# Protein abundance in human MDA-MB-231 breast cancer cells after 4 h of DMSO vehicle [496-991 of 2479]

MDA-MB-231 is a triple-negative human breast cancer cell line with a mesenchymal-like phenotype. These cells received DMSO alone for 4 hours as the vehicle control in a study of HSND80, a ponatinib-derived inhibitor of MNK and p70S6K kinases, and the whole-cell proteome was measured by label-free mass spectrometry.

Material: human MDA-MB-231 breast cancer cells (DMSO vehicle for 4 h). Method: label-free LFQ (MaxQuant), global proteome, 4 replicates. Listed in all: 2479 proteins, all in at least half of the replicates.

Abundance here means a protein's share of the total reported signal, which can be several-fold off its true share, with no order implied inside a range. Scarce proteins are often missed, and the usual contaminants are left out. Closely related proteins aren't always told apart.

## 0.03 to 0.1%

| gene | name |
| --- | --- |
| ABCE1 | ATP-binding cassette sub-family E member 1 |
| AIMP1 | Aminoacyl tRNA synthase complex-interacting multifunctional protein 1 |
| ALDH9A1 | 4-trimethylaminobutyraldehyde dehydrogenase |
| ARPC4 | Actin-related protein 2/3 complex subunit 4 |
| ATP5PD | ATP synthase peripheral stalk subunit d, mitochondrial |
| B4DLN1 | Mitochondrial dicarboxylate carrier |
| CARS1 | Cysteine--tRNA ligase, cytoplasmic |
| CBX5 | Chromobox protein homolog 5 |
| CD9 | CD9 antigen |
| CFL2 | Cofilin-2 |
| CKAP4 | Cytoskeleton-associated protein 4 |
| CKS1B | Cyclin-dependent kinases regulatory subunit 1 |
| CLTA | Clathrin light chain A |
| CLTB | Clathrin light chain B |
| CNN2 | Calponin-2 |
| COPA | Coatomer subunit alpha |
| COX5A | Cytochrome c oxidase subunit 5A, mitochondrial |
| COX6B1 | Cytochrome c oxidase subunit 6B1 |
| CPNE1 | Copine-1 |
| CSRP1 | Cysteine and glycine-rich protein 1 |
| CYB5R3 | NADH-cytochrome b5 reductase 3 |
| DLD | Dihydrolipoyl dehydrogenase, mitochondrial |
| DYNLRB1 | Dynein light chain roadblock-type 1 |
| EIF2S1 | Eukaryotic translation initiation factor 2 subunit 1 |
| EIF3B | Eukaryotic translation initiation factor 3 subunit B |
| EIF3C/EIF3CL | Eukaryotic translation initiation factor 3 subunit C |
| EIF4G1 | Eukaryotic translation initiation factor 4 gamma 1 |
| ELOB | Elongin-B |
| ELOC | Elongin-C |
| ENO2 | Gamma-enolase |
| EPRS1 | Bifunctional glutamate/proline--tRNA ligase |
| FBL | rRNA 2'-O-methyltransferase fibrillarin |
| FEN1 | Flap endonuclease 1 |
| FKBP4 | Peptidyl-prolyl cis-trans isomerase FKBP4 |
| GART | Trifunctional purine biosynthetic protein adenosine-3 |
| GNAI2 | Guanine nucleotide-binding protein G(i) subunit alpha-2 |
| GPRC5A | Retinoic acid-induced protein 3 |
| HARS1 | Histidine--tRNA ligase, cytoplasmic |
| HDGF | Hepatoma-derived growth factor |
| HMOX2 | Heme oxygenase 2 |
| HNRNPUL2 | Heterogeneous nuclear ribonucleoprotein U-like protein 2 |
| HSD17B10 | 3-hydroxyacyl-CoA dehydrogenase type-2 |
| IPO5 | Importin-5 |
| KARS1 | Lysine--tRNA ligase |
| KIF5B | Kinesin-1 heavy chain |
| LCP1 | Plastin-2 |
| LIMA1 | LIM domain and actin-binding protein 1 |
| LRPPRC | Leucine-rich PPR motif-containing protein, mitochondrial |
| LSM5 | U6 snRNA-associated Sm-like protein LSm5 |
| MCM3 | DNA replication licensing factor MCM3 |
| MCM4 | DNA replication licensing factor MCM4 |
| MTPN | Myotrophin |
| MYL12B/MYL12A | Myosin regulatory light chain 12B |
| NASP | Nuclear autoantigenic sperm protein |
| NDRG1 | Protein NDRG1 |
| NIBAN2 | Protein Niban 2 |
| NSUN2 | RNA cytosine C(5)-methyltransferase NSUN2 |
| NT5E | 5'-nucleotidase |
| NUCKS1 | Nuclear ubiquitous casein and cyclin-dependent kinase substrate 1 |
| NUDT5 | ADP-sugar pyrophosphatase |
| OAT | Ornithine aminotransferase, mitochondrial |
| OLA1 | Obg-like ATPase 1 |
| PARK7 | Parkinson disease protein 7 |
| PDLIM1 | PDZ and LIM domain protein 1 |
| PFDN2 | Prefoldin subunit 2 |
| PGD | 6-phosphogluconate dehydrogenase, decarboxylating |
| PGLS | 6-phosphogluconolactonase |
| PPIF | Peptidyl-prolyl cis-trans isomerase F, mitochondrial |
| PPP1R12A | Protein phosphatase 1 regulatory subunit 12A |
| PSMA2 | Proteasome subunit alpha type-2 |
| PSMA6 | Proteasome subunit alpha type-6 |
| PSMC1 | 26S proteasome regulatory subunit 4 |
| PSMC2 | 26S proteasome regulatory subunit 7 |
| PSMD11 | 26S proteasome non-ATPase regulatory subunit 11 |
| PSMG1 | Proteasome assembly chaperone 1 |
| PTPN1 | Tyrosine-protein phosphatase non-receptor type 1 |
| RAB1B/RAB1C | Ras-related protein Rab-1B |
| RAB5C | Ras-related protein Rab-5C |
| RAC1 | Ras-related C3 botulinum toxin substrate 1 |
| RAP1B/RAP1BL | Ras-related protein Rap-1b |
| RCN1 | Reticulocalbin-1 |
| RHEB | GTP-binding protein Rheb |
| RHOC | Rho-related GTP-binding protein RhoC |
| RHOG | Rho-related GTP-binding protein RhoG |
| RPN1 | Dolichyl-diphosphooligosaccharide--protein glycosyltransferase subunit 1 |
| RPS24 | Small ribosomal subunit protein eS24 |
| RPS29 | Small ribosomal subunit protein uS14 |
| RSL1D1 | Ribosomal L1 domain-containing protein 1 |
| RTCB | RNA-splicing ligase RtcB homolog |
| SEPTIN9 | Septin-9 |
| SF1 | Splicing factor 1 |
| SF3B1 | Splicing factor 3B subunit 1 |
| SKP1 | S-phase kinase-associated protein 1 |
| SLC3A2 | Amino acid transporter heavy chain SLC3A2 |
| SMS | Spermine synthase |
| SNRNP70 | U1 small nuclear ribonucleoprotein 70 kDa |
| SNRPD3 | Small nuclear ribonucleoprotein Sm D3 |
| SPTAN1 | Spectrin alpha chain, non-erythrocytic 1 |
| SRP9 | Signal recognition particle 9 kDa protein |
| SRSF6 | Serine/arginine-rich splicing factor 6 |
| SSB | Lupus La protein |
| STOML2 | Stomatin-like protein 2, mitochondrial |
| SUPT16H | FACT complex subunit SPT16 |
| TAF15 | TATA-binding protein-associated factor 2N |
| TBCB | Tubulin-folding cofactor B |
| TFG | Protein TFG |
| TOMM5 | Mitochondrial import receptor subunit TOM5 homolog |
| TPM1 | Tropomyosin alpha-1 chain |
| TXNRD1 | Thioredoxin reductase 1, cytoplasmic |
| UBE2L3/UBE2L5 | Ubiquitin-conjugating enzyme E2 L3 |
| UBE2V2 | Ubiquitin-conjugating enzyme E2 variant 2 |
| USP5 | Ubiquitin carboxyl-terminal hydrolase 5 |
| VAPA | Vesicle-associated membrane protein-associated protein A |
| VPS35 | Vacuolar protein sorting-associated protein 35 |
| WARS1 | Tryptophan--tRNA ligase, cytoplasmic |
| YAP1 | Transcriptional coactivator YAP1 |
| ZNF185 | Zinc finger protein 185 |

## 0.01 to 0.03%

| gene | protein name |
| --- | --- |
| ABCF2 | ATP-binding cassette sub-family F member 2 |
| ACAA2 | 3-ketoacyl-CoA thiolase, mitochondrial |
| ACIN1 | Apoptotic chromatin condensation inducer in the nucleus |
| ACO2 | Aconitate hydratase, mitochondrial |
| ACOT1 | Acyl-coenzyme A thioesterase 1 |
| ACOT7 | Cytosolic acyl coenzyme A thioester hydrolase |
| ACP1 | Low molecular weight phosphotyrosine protein phosphatase |
| ACSL4 | Long-chain-fatty-acid--CoA ligase 4 |
| ACTR1A | Alpha-centractin |
| ADK | Adenosine kinase |
| ADSL | Adenylosuccinate lyase |
| ADSS2 | Adenylosuccinate synthetase isozyme 2 |
| AHSA1 | Activator of 90 kDa heat shock protein ATPase homolog 1 |
| AIFM1 | Apoptosis-inducing factor 1, mitochondrial |
| AIMP2 | Aminoacyl tRNA synthase complex-interacting multifunctional protein 2 |
| AIP | AH receptor-interacting protein |
| AK1 | Adenylate kinase isoenzyme 1 |
| AKAP8L | A-kinase anchor protein 8-like |
| AKR1A1 | Aldo-keto reductase family 1 member A1 |
| AKR1B1 | Aldo-keto reductase family 1 member B1 |
| AKR7A2 | Aflatoxin B1 aldehyde reductase member 2 |
| ALCAM | CD166 antigen |
| ALDH18A1 | Delta-1-pyrroline-5-carboxylate synthase |
| ALDH7A1 | Alpha-aminoadipic semialdehyde dehydrogenase |
| ANLN | Anillin |
| ANXA11 | Annexin A11 |
| AP2B1 | AP-2 complex subunit beta |
| AP2M1 | AP-2 complex subunit mu |
| APMAP | Adipocyte plasma membrane-associated protein |
| ARF4 | ADP-ribosylation factor 4 |
| ARHGEF2 | Rho guanine nucleotide exchange factor 2 |
| ARPC2 | Actin-related protein 2/3 complex subunit 2 |
| ASNS | Asparagine synthetase [glutamine-hydrolyzing] |
| ATOX1 | Copper transport protein ATOX1 |
| ATP5F1C | ATP synthase F(1) complex subunit gamma, mitochondrial |
| ATP5ME | ATP synthase F(0) complex subunit e, mitochondrial |
| ATP5PF | ATP synthase peripheral stalk subunit F6, mitochondrial |
| ATP6V1E1 | V-type proton ATPase subunit E 1 |
| BAG2 | BAG family molecular chaperone regulator 2 |
| BCAP31 | B-cell receptor-associated protein 31 |
| BCLAF1 | Bcl-2-associated transcription factor 1 |
| BLVRB | Flavin reductase (NADPH) |
| BOP1 | Ribosome biogenesis protein BOP1 |
| BRK1 | Protein BRICK1 |
| BSG | Basigin |
| C1QBP | Complement component 1 Q subcomponent-binding protein, mitochondrial |
| CAD | Multifunctional protein CAD |
| CALD1 | Caldesmon |
| CAND1 | Cullin-associated NEDD8-dissociated protein 1 |
| CAP2 | Adenylyl cyclase-associated protein 2 |
| CAPNS1 | Calpain small subunit 1 |
| CAPRIN1 | Caprin-1 |
| CAT | Catalase |
| CBR1 | Carbonyl reductase [NADPH] 1 |
| CBX1 | Chromobox protein homolog 1 |
| CCAR2 | Cell cycle and apoptosis regulator protein 2 |
| CCDC86 | Coiled-coil domain-containing protein 86 |
| CDK1 | Cyclin-dependent kinase 1 |
| CHCHD3 | MICOS complex subunit MIC19 |
| CHMP4B | Charged multivesicular body protein 4b |
| CHP1 | Calcineurin B homologous protein 1 |
| CHTOP | Chromatin target of PRMT1 protein |
| CLNS1A | Methylosome subunit pICln |
| CMPK1 | UMP-CMP kinase |
| CNDP2 | Cytosolic non-specific dipeptidase |
| CNP | 2',3'-cyclic-nucleotide 3'-phosphodiesterase |
| CNPY2 | Protein canopy homolog 2 |
| COA4 | Cytochrome c oxidase assembly factor 4 homolog, mitochondrial |
| COASY | Bifunctional coenzyme A synthase |
| COPB2 | Coatomer subunit beta' |
| COPG1 | Coatomer subunit gamma-1 |
| COPZ1 | Coatomer subunit zeta-1 |
| COTL1 | Coactosin-like protein |
| COX4I1 | Cytochrome c oxidase subunit 4 isoform 1, mitochondrial |
| COX6A1 | Cytochrome c oxidase subunit 6A1, mitochondrial |
| CPNE3 | Copine-3 |
| CPOX | Oxygen-dependent coproporphyrinogen-III oxidase, mitochondrial |
| CRK | Adapter molecule crk |
| CSDE1 | Cold shock domain-containing protein E1 |
| CSNK2A1/CSNK2A3 | Casein kinase II subunit alpha |
| CSNK2B | Casein kinase II subunit beta |
| CTBP1 | C-terminal-binding protein 1 |
| CTPS1 | CTP synthase 1 |
| CTSB | Cathepsin B |
| CYC1 | Cytochrome c1, heme protein, mitochondrial |
| CYRIB | CYFIP-related Rac1 interactor B |
| DARS1 | Aspartate--tRNA ligase, cytoplasmic |
| DAZAP1 | DAZ-associated protein 1 |
| DBNL | Drebrin-like protein |
| DCTN1 | Dynactin subunit 1 |
| DCTN2 | Dynactin subunit 2 |
| DDAH1 | N(G),N(G)-dimethylarginine dimethylaminohydrolase 1 |
| DDOST | Dolichyl-diphosphooligosaccharide--protein glycosyltransferase 48 kDa subunit |
| DDT/DDTL | D-dopachrome decarboxylase |
| DDX1 | ATP-dependent RNA helicase DDX1 |
| DDX39A | ATP-dependent RNA helicase DDX39A |
| DDX47 | Probable ATP-dependent RNA helicase DDX47 |
| DDX6 | Probable ATP-dependent RNA helicase DDX6 |
| DENR | Density-regulated protein |
| DHX15 | ATP-dependent RNA helicase DHX15 |
| DKC1 | H/ACA ribonucleoprotein complex subunit DKC1 |
| DLST | Dihydrolipoyllysine-residue succinyltransferase component of 2-oxoglutarate dehydrogenase complex, mitochondrial |
| DNAJA1 | DnaJ homolog subfamily A member 1 |
| DNAJC8 | DnaJ homolog subfamily C member 8 |
| DNAJC9 | DnaJ homolog subfamily C member 9 |
| DNM2 | Dynamin-2 |
| DNMBP | Dynamin-binding protein |
| DNTTIP2 | Deoxynucleotidyltransferase terminal-interacting protein 2 |
| DPP3 | Dipeptidyl peptidase 3 |
| DTYMK | Thymidylate kinase |
| DYNC1I2 | Cytoplasmic dynein 1 intermediate chain 2 |
| EBP | 3-beta-hydroxysteroid-Delta(8),Delta(7)-isomerase |
| ECH1 | Delta(3,5)-Delta(2,4)-dienoyl-CoA isomerase, mitochondrial |
| ECHS1 | Enoyl-CoA hydratase, mitochondrial |
| EFHD2 | EF-hand domain-containing protein D2 |
| EFTUD2 | 116 kDa U5 small nuclear ribonucleoprotein component |
| EGFR | Epidermal growth factor receptor |
| EHD2 | EH domain-containing protein 2 |
| EIF1AX/EIF1AY | Eukaryotic translation initiation factor 1A, X-chromosomal |
| EIF3F | Eukaryotic translation initiation factor 3 subunit F |
| EIF3L | Eukaryotic translation initiation factor 3 subunit L |
| EIF5 | Eukaryotic translation initiation factor 5 |
| EIF5B | Eukaryotic translation initiation factor 5B |
| ELAVL1 | ELAV-like protein 1 |
| EMD | Emerin |
| EPB41L2 | Band 4.1-like protein 2 |
| EPHA2 | Ephrin type-A receptor 2 |
| EPHX1 | Epoxide hydrolase 1 |
| ERP44 | Endoplasmic reticulum resident protein 44 |
| ESD | S-formylglutathione hydrolase |
| ESYT1 | Extended synaptotagmin-1 |
| ETFA | Electron transfer flavoprotein subunit alpha, mitochondrial |
| FAM136A | Protein FAM136A |
| FKBP3 | Peptidyl-prolyl cis-trans isomerase FKBP3 |
| FLOT1 | Flotillin-1 |
| FSCN1 | Fascin |
| FUBP1 | Far upstream element-binding protein 1 |
| FUBP3 | Far upstream element-binding protein 3 |
| FXR1 | RNA-binding protein FXR1 |
| GALE | UDP-glucose 4-epimerase |
| GALNT2 | Polypeptide N-acetylgalactosaminyltransferase 2 |
| GATD3 | Glutamine amidotransferase-like class 1 domain-containing protein 3, mitochondrial |
| GBE1 | 1,4-alpha-glucan-branching enzyme |
| GCDH | Glutaryl-CoA dehydrogenase, mitochondrial |
| GCN1 | Stalled ribosome sensor GCN1 |
| GLOD4 | Glyoxalase domain-containing protein 4 |
| GMFB | Glia maturation factor beta |
| GNAS | Guanine nucleotide-binding protein G(s) subunit alpha isoforms short |
| GNB2 | Guanine nucleotide-binding protein G(I)/G(S)/G(T) subunit beta-2 |
| GNS | N-acetylglucosamine-6-sulfatase |
| GOT1 | Aspartate aminotransferase, cytoplasmic |
| GOT2 | Aspartate aminotransferase, mitochondrial |
| GPD2 | Glycerol-3-phosphate dehydrogenase, mitochondrial |
| GRPEL1 | GrpE protein homolog 1, mitochondrial |
| GRWD1 | Glutamate-rich WD repeat-containing protein 1 |
| GSN | Gelsolin |
| H3BN98 | 40S ribosomal protein S15a |
| HADHA | Trifunctional enzyme subunit alpha, mitochondrial |
| HADHB | Trifunctional enzyme subunit beta, mitochondrial |
| HCFC1 | Host cell factor 1 |
| HDAC1 | Histone deacetylase 1 |
| HDLBP | Vigilin |
| HEBP1 | Heme-binding protein 1 |
| HINT2 | Adenosine 5'-monophosphoramidase HINT2 |
| HK1 | Hexokinase-1 |
| HMGB3 | High mobility group protein B3 |
| HNRNPH2 | Heterogeneous nuclear ribonucleoprotein H2 |
| HNRNPUL1 | Heterogeneous nuclear ribonucleoprotein U-like protein 1 |
| HSD17B12 | Very-long-chain 3-oxoacyl-CoA reductase |
| HSP90AB2P | Putative heat shock protein HSP 90-beta 2 |
| HSPA4L | Heat shock 70 kDa protein 4L |
| HTRA2 | Serine protease HTRA2, mitochondrial |
| IARS1 | Isoleucine--tRNA ligase, cytoplasmic |
| IDH3G | Isocitrate dehydrogenase [NAD] subunit gamma, mitochondrial |
| IDI1 | Isopentenyl-diphosphate Delta-isomerase 1 |
| IGBP1 | Immunoglobulin-binding protein 1 |
| IL18 | Interleukin-18 |
| IMMT | MICOS complex subunit MIC60 |
| IMUP | Immortalization up-regulated protein |
| IPO7 | Importin-7 |
| ITGA3 | Integrin alpha-3 |
| JPT2 | Jupiter microtubule associated homolog 2 |
| KLC1 | Kinesin light chain 1 |
| KPNA2 | Importin subunit alpha-1 |
| KRI1 | Protein KRI1 homolog |
| LARS1 | Leucine--tRNA ligase, cytoplasmic |
| LMNB2 | Lamin-B2 |
| LMO7 | LIM domain only protein 7 |
| LSM2 | U6 snRNA-associated Sm-like protein LSm2 |
| LSM3 | U6 snRNA-associated Sm-like protein LSm3 |
| LTA4H | Leukotriene A-4 hydrolase |
| LYAR | Cell growth-regulating nucleolar protein |
| MAGED2 | Melanoma-associated antigen D2 |
| MAGOH | Protein mago nashi homolog |
| MANF | Mesencephalic astrocyte-derived neurotrophic factor |
| MAPK1 | Mitogen-activated protein kinase 1 |
| MARS1 | Methionine--tRNA ligase, cytoplasmic |
| MAT2A | S-adenosylmethionine synthase isoform type-2 |
| MAT2B | Methionine adenosyltransferase 2 subunit beta |
| MBNL1 | Muscleblind-like protein 1 |
| MCM2 | DNA replication licensing factor MCM2 |
| MCMBP | Mini-chromosome maintenance complex-binding protein |
| MCTS1/MCTS2 | Malignant T-cell-amplified sequence 1 |
| METAP1 | Methionine aminopeptidase 1 |
| METAP2 | Methionine aminopeptidase 2 |
| MKI67 | Proliferation marker protein Ki-67 |
| MTA2 | Metastasis-associated protein MTA2 |
| MTCH2 | Mitochondrial carrier homolog 2 |
| MVP | Major vault protein |
| MYDGF | Myeloid-derived growth factor |
| MYG1 | MYG1 exonuclease |
| NAA10 | N-alpha-acetyltransferase 10 |
| NAA15 | N-alpha-acetyltransferase 15, NatA auxiliary subunit |
| NCEH1 | Neutral cholesterol ester hydrolase 1 |
| NDUFA8 | NADH dehydrogenase [ubiquinone] 1 alpha subcomplex subunit 8 |
| NEDD8 | Ubiquitin-like protein NEDD8 |
| NIP7 | 60S ribosome subunit biogenesis protein NIP7 homolog |
| NIT2 | Omega-amidase NIT2 |
| NOLC1 | Nucleolar and coiled-body phosphoprotein 1 |
| NOP2 | 28S rRNA (cytosine(4447)-C(5))-methyltransferase |
| NPEPPS | Puromycin-sensitive aminopeptidase |
| NPLOC4 | Nuclear protein localization protein 4 homolog |
| NPM3 | Nucleoplasmin-3 |
| NSDHL | Sterol-4-alpha-carboxylate 3-dehydrogenase, decarboxylating |
| NSF | Vesicle-fusing ATPase |
| NSFL1C | NSFL1 cofactor p47 |
| NUFIP2 | FMR1-interacting protein NUFIP2 |
| NUMA1 | Nuclear mitotic apparatus protein 1 |
| NUTF2 | Nuclear transport factor 2 |
| OTUB1 | Ubiquitin thioesterase OTUB1 |
| OXSR1 | Serine/threonine-protein kinase OSR1 |
| PABPC4 | Polyadenylate-binding protein 4 |
| PABPN1/BCL2L2 | Polyadenylate-binding protein 2 |
| PAK2 | Serine/threonine-protein kinase PAK 2 |
| PALM2AKAP2 | PALM2-AKAP2 fusion protein |
| PC | Pyruvate carboxylase, mitochondrial |
| PCNP | PEST proteolytic signal-containing nuclear protein |
| PDCD5 | Programmed cell death protein 5 |
| PDHA1 | Pyruvate dehydrogenase E1 component subunit alpha, somatic form, mitochondrial |
| PDHB | Pyruvate dehydrogenase E1 component subunit beta, mitochondrial |
| PDLIM5 | PDZ and LIM domain protein 5 |
| PDLIM7 | PDZ and LIM domain protein 7 |
| PDXK | Pyridoxal kinase |
| PFAS | Phosphoribosylformylglycinamidine synthase |
| PFDN1 | Prefoldin subunit 1 |
| PFDN4 | Prefoldin subunit 4 |
| PGM1 | Phosphoglucomutase-1 |
| PHF5A | PHD finger-like domain-containing protein 5A |
| PICALM | Phosphatidylinositol-binding clathrin assembly protein |
| PIN1 | Peptidyl-prolyl cis-trans isomerase NIMA-interacting 1 |
| PIN4 | Peptidyl-prolyl cis-trans isomerase NIMA-interacting 4 |
| PITPNB | Phosphatidylinositol transfer protein beta isoform |
| PPA2 | Inorganic pyrophosphatase 2, mitochondrial |
| PPIL1 | Peptidyl-prolyl cis-trans isomerase-like 1 |
| PPM1F | Protein phosphatase 1F |
| PPM1G | Protein phosphatase 1G |
| PPP1CC | Serine/threonine-protein phosphatase PP1-gamma catalytic subunit |
| PPP1R14B | Protein phosphatase 1 regulatory subunit 14B |
| PRDX4 | Peroxiredoxin-4 |
| PRKACA/PRKACB | cAMP-dependent protein kinase catalytic subunit alpha |
| PRKAR1A | cAMP-dependent protein kinase type I-alpha regulatory subunit |
| PRKDC | DNA-dependent protein kinase catalytic subunit |
| PRMT5 | Protein arginine N-methyltransferase 5 |
| PRPF8 | Pre-mRNA-processing-splicing factor 8 |
| PSMB4 | Proteasome subunit beta type-4 |
| PSMB5 | Proteasome subunit beta type-5 |
| PSMC4 | 26S proteasome regulatory subunit 6B |
| PSMC5 | 26S proteasome regulatory subunit 8 |
| PSMC6 | 26S proteasome regulatory subunit 10B |
| PSMD10 | 26S proteasome non-ATPase regulatory subunit 10 |
| PSMD3 | 26S proteasome non-ATPase regulatory subunit 3 |
| PSMD4 | 26S proteasome non-ATPase regulatory subunit 4 |
| PSMD7 | 26S proteasome non-ATPase regulatory subunit 7 |
| PSME1 | Proteasome activator complex subunit 1 |
| PSME2 | Proteasome activator complex subunit 2 |
| PSME3 | Proteasome activator complex subunit 3 |
| PTMS | Parathymosin |
| PTRH2 | Peptidyl-tRNA hydrolase 2, mitochondrial |
| PTTG1IP | Pituitary tumor-transforming gene 1 protein-interacting protein |
| PUF60 | Poly(U)-binding-splicing factor PUF60 |
| PYCR2 | Pyrroline-5-carboxylate reductase 2 |
| PYGB | Glycogen phosphorylase, brain form |
| RAB10 | Ras-related protein Rab-10 |
| RAB14 | Ras-related protein Rab-14 |
| RAB1A | Ras-related protein Rab-1A |
| RAB7A | Ras-related protein Rab-7a |
| RANGAP1 | Ran GTPase-activating protein 1 |
| RARS1 | Arginine--tRNA ligase, cytoplasmic |
| RBBP4 | Histone-binding protein RBBP4 |
| RBM39 | RNA-binding protein 39 |
| RNF40 | E3 ubiquitin-protein ligase BRE1B |
| RNPEP | Aminopeptidase B |
| RNPS1 | RNA-binding protein with serine-rich domain 1 |
| RPA1 | Replication protein A 70 kDa DNA-binding subunit |
| RPA2 | Replication protein A 32 kDa subunit |
| RPA3 | Replication protein A 14 kDa subunit |
| RPN2 | Dolichyl-diphosphooligosaccharide--protein glycosyltransferase subunit 2 |
| RRP15 | RRP15-like protein |
| RRS1 | Ribosome biogenesis regulatory protein homolog |
| RTN4 | Reticulon-4 |
| RUVBL1 | RuvB-like 1 |
| RUVBL2 | RuvB-like 2 |
| S100A11 | Protein S100-A11 |
| SAFB | Scaffold attachment factor B1 |
| SARS1 | Serine--tRNA ligase, cytoplasmic |
| SART3 | Spliceosome associated factor 3, U4/U6 recycling protein |
| SBDS | Ribosome maturation protein SBDS |
| SCFD1 | Sec1 family domain-containing protein 1 |
| SDHA | Succinate dehydrogenase [ubiquinone] flavoprotein subunit, mitochondrial |
| SEC23A | Protein transport protein Sec23A |
| SEC61G | Protein transport protein Sec61 subunit gamma |
| SERPINB1 | Leukocyte elastase inhibitor |
| SET | Protein SET |
| SF3A1 | Splicing factor 3A subunit 1 |
| SF3A3 | Splicing factor 3A subunit 3 |
| SF3B3 | Splicing factor 3B subunit 3 |
| SF3B5 | Splicing factor 3B subunit 5 |
| SGTA | Small glutamine-rich tetratricopeptide repeat-containing protein alpha |
| SLC1A5 | Neutral amino acid transporter B(0) |
| SLC25A24 | Mitochondrial adenyl nucleotide antiporter SLC25A24 |
| SLIRP | SRA stem-loop-interacting RNA-binding protein, mitochondrial |
| SMAP | Small acidic protein |
| SMC1A | Structural maintenance of chromosomes protein 1A |
| SMC2 | Structural maintenance of chromosomes protein 2 |
| SMC3 | Structural maintenance of chromosomes protein 3 |
| SMC4 | Structural maintenance of chromosomes protein 4 |
| SNRNP200 | U5 small nuclear ribonucleoprotein 200 kDa helicase |
| SNRNP40 | U5 small nuclear ribonucleoprotein 40 kDa protein |
| SNRPD1 | Small nuclear ribonucleoprotein Sm D1 |
| SNRPF | Small nuclear ribonucleoprotein F |
| SNRPG | Small nuclear ribonucleoprotein G |
| SNX2 | Sorting nexin-2 |
| SORD | Sorbitol dehydrogenase |
| SRRT | Serrate RNA effector molecule homolog |
| SRSF10 | Serine/arginine-rich splicing factor 10 |
| STAM | Signal transducing adapter molecule 1 |
| SUMF2 | Inactive C-alpha-formylglycine-generating enzyme 2 |
| TARDBP | TAR DNA-binding protein 43 |
| TES | Testin |
| THRAP3 | Thyroid hormone receptor-associated protein 3 |
| TIMM8A | Mitochondrial import inner membrane translocase subunit Tim8 A |
| TK1 | Thymidine kinase, cytosolic |
| TMED10 | Transmembrane emp24 domain-containing protein 10 |
| TMOD3 | Tropomodulin-3 |
| TMX1 | Thioredoxin-related transmembrane protein 1 |
| TMX2 | Thioredoxin-related transmembrane protein 2 |
| TNPO1 | Transportin-1 |
| TOMM40 | Mitochondrial import receptor subunit TOM40 homolog |
| TOMM70 | Mitochondrial import receptor subunit TOM70 |
| TOP1 | DNA topoisomerase 1 |
| TPR | Nucleoprotein TPR |
| TRIM25 | E3 ubiquitin/ISG15 ligase TRIM25 |
| TRIP10 | Cdc42-interacting protein 4 |
| TRIR | Telomerase RNA component interacting RNase |
| TRMT112 | Multifunctional methyltransferase subunit TRM112-like protein |
| TTLL12 | Tubulin--tyrosine ligase-like protein 12 |
| TUBB2A | Tubulin beta-2A chain |
| TUBG1/TUBG2 | Tubulin gamma-1 chain |
| TWF1 | Twinfilin-1 |
| TXNDC12 | Thioredoxin domain-containing protein 12 |
| TXNDC17 | Thioredoxin domain-containing protein 17 |
| U2AF2 | Splicing factor U2AF 65 kDa subunit |
| UAP1 | UDP-N-acetylhexosamine pyrophosphorylase |
| UBE2D3/UBE2D2 | Ubiquitin-conjugating enzyme E2 D3 |
| UBE2I | SUMO-conjugating enzyme UBC9 |
| UBE2M | NEDD8-conjugating enzyme Ubc12 |
| UBQLN1 | Ubiquilin-1 |
| UBXN1 | UBX domain-containing protein 1 |
| UHRF1 | E3 ubiquitin-protein ligase UHRF1 |
| UQCRC1 | Cytochrome b-c1 complex subunit 1, mitochondrial |
| UQCRH | Cytochrome b-c1 complex subunit 6, mitochondrial |
| USP14 | Ubiquitin carboxyl-terminal hydrolase 14 |
| VAMP3 | Vesicle-associated membrane protein 3 |
| VAMP8 | Vesicle-associated membrane protein 8 |
| VASP | Vasodilator-stimulated phosphoprotein |
| VBP1 | Prefoldin subunit 3 |
| XPO1 | Exportin-1 |
| ZPR1 | Zinc finger protein ZPR1 |
| ZYX | Zyxin |